Small glutamine rich tetratricopeptide repeat co-chaperone beta (SGTB) in Macaca fascicularis

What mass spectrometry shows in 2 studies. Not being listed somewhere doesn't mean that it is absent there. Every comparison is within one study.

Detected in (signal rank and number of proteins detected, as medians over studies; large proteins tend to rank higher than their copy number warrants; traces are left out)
- cerebral cortex | #1600 of 5300 (1 study)
- spinal cord | #1900 of 5200 (1 study)

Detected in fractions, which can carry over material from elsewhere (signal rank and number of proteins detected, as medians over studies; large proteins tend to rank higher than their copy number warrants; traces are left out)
- cerebral cortex, synaptosomes | #510 of 7900 (1 study)